## Prxl2b Prostamide/prostaglandin F synthase, Rattus norvegicus [D3ZVR7]

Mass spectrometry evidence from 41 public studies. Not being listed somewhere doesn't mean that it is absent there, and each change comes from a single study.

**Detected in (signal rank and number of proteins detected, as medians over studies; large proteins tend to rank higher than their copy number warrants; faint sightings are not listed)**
- kidney tubules; no. 1100 of 5900 (1 study)
- kidney; no. 1100 of 5100 (5 studies, 1100 to 1500)
- spinal cord; no. 1200 of 5500 (4 studies, 570 to 3800)
- urine; no. 740 of 1900 (1 study)
- thymus; no. 1100 of 3800 (1 study)
- medial prefrontal cortex; no. 1300 of 4500 (1 study)
- glomerulus; no. 1700 of 6200 (1 study)
- skeletal muscle; no. 1100 of 2600 (2 studies, 760 to 1500)
- trigeminal ganglion; no. 1700 of 4800 (1 study)
- hippocampus; no. 1700 of 4800 (7 studies, 1200 to 3500)
- heart; no. 1700 of 4400 (7 studies, 1300 to 3000)
- nucleus accumbens; no. 2000 of 5900 (2 studies)
- heart left ventricle; no. 1800 of 3900 (1 study)
- brain; no. 1700 of 3200 (4 studies, 1300 to 2500)
- cerebellum molecular layer; no. 2300 of 5100 (1 study)
- liver; no. 2000 of 3700 (7 studies, 1600 to 2300)
- cerebellar white matter; no. 2400 of 4900 (1 study)
- lateral septum; no. 2400 of 3800 (1 study)
- PC12 cells; no. 2400 of 3900 (1 study)
- frontal cortex; no. 3000 of 5800 (2 studies, 1800 to 4300)
- medial amygdala; no. 2700 of 4500 (1 study)
- submandibular gland; no. 2900 of 4700 (1 study)
- cultured neuronal cells; no. 3600 of 6300 (1 study)

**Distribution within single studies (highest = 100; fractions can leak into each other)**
- skeletal muscle 100, kidney 74, brain 39, liver 16, down to lung 8
- kidney 100, skeletal muscle 79

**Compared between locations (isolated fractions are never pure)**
- kidney vs lung [Rattus norvegicus]: 9.8× higher (n=8, technical repeats)
- liver vs brain [Rattus norvegicus]: 2.4× lower (n=8, technical repeats)
- testis vs kidney [Rattus norvegicus]: quantified only in kidney (n=4)